== Effect of chronic alcohol feeding on the proteome of mouse ileal villi ==

Mice were fed an ethanol-containing Lieber-DeCarli liquid diet or pair-fed an isocaloric control diet for eight weeks. Villi were then laser-microdissected from the ileum and compared between the two diets. Villi consist of absorptive epithelium over a lamina propria core that contains lymphocytes and other immune cells.

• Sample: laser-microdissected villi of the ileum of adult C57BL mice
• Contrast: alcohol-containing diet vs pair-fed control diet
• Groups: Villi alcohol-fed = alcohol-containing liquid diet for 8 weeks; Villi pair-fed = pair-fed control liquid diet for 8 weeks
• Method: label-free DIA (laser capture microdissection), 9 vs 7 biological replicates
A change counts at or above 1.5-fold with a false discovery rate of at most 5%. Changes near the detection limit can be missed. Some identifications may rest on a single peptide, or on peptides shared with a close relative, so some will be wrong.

Of 3848 proteins tested, 1 was higher and 5 lower in “Villi alcohol-fed” than in “Villi pair-fed”.

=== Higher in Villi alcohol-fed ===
• Casp8 – Caspase-8 — 2.7x

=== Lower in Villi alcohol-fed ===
• Gimap4 – GTPase IMAP family member 4 — 5.5x
• Stat1 – Signal transducer and activator of transcription 1 — 4.1x
• Gfm1 – Elongation factor G, mitochondrial — 3.4x
• Gopc – Golgi-associated PDZ and coiled-coil motif-containing protein — 2.9x
• Gimap5/Gimap3 – GTPase IMAP family member 5 — 2.7x

Caspase-8, an initiator of apoptosis, is higher after alcohol, while the interferon-signalling transcription factor STAT1 is lower. GIMAP4 and GIMAP5/3 are GTPases found mainly in lymphocytes. Their decrease may reflect fewer immune cells in the captured villi rather than a change within the epithelium.